Phosphatidylcholine changes in human foreskin fibroblasts 96 hours after cytomegalovirus infection

Confluent, serum-starved human foreskin fibroblasts were infected with human cytomegalovirus strain TB40/E-GFP at 3 infectious units per cell, or mock-infected. Phosphatidylcholine (PC) species were measured by LC-MS/MS at 96 hours, late in the roughly four-day replication cycle of the virus. PC names give total carbons:double bonds across both fatty acyl tails.

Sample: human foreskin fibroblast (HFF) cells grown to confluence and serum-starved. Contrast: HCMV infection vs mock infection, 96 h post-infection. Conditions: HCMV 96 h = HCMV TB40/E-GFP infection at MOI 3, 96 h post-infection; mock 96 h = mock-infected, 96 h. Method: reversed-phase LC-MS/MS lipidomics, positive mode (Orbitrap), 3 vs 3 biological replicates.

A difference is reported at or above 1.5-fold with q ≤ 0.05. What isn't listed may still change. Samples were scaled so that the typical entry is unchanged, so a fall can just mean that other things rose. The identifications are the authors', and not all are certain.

Of 64 compounds tested, 16 were higher and 1 lower in “HCMV 96 h” than in “mock 96 h”.

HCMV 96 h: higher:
PC 48:2: 54-fold, 3/3 agree, q=4e-06; PC 46:1: 28-fold, 3/3 agree, q=8e-06; PC 44:0: 14-fold, 3/3 agree, q=6e-05; PC 46:2: 12-fold, 3/3 agree, q=8e-05; PC 48:1: 9.2-fold, 3/3 agree, q=0.0006; PC 48:5: 7.8-fold, 3/3 agree, q=0.0006; PC 48:4: 7.4-fold, 3/3 agree, q=8e-05; PC 50:7: 5.9-fold, 3/3 agree, q=0.004; PC 44:1: 5.4-fold, 3/3 agree, q=0.0006; PC 42:0: 4.9-fold, 3/3 agree, q=0.0006; PC 48:7: 3.2-fold, 3/3 agree, q=0.007; PC 48:6: 3.1-fold, 3/3 agree, q=0.005; PC 46:4: 3-fold, 3/3 agree, q=0.006; PC 46:3: 2.8-fold, 3/3 agree, q=0.003; PC 44:2: 2.8-fold, 3/3 agree, q=0.003; PC 42:1: 1.6-fold, 3/3 agree, q=0.04.

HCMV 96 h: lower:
PC 34:0: 4.4-fold, 3/3 agree, q=0.0005.

The species that rise all have 42 to 50 total carbons, which suggests that many carry long or very long chain fatty acids. PC 48:2 and PC 46:1 lead the increases. The saturated PC 34:0 is lower in infected cells.